Title: PLEOSDRAFT_1109146 – PKS_ER domain-containing protein in Pleurotus ostreatus

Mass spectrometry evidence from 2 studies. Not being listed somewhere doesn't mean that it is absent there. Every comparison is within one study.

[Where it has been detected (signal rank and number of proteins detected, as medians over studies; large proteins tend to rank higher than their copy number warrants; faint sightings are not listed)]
  cultured cells: no. 1100 of 3900 (1 study)

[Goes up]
  Pleurotus ostreatus mycelium grown in submerged culture | xylose only vs glucose only as carbon source | 5.5× (n=2)
  Pleurotus ostreatus mycelium grown in submerged culture | 30% glucose/70% xylose vs glucose only as carbon source | 3.5× (n=2)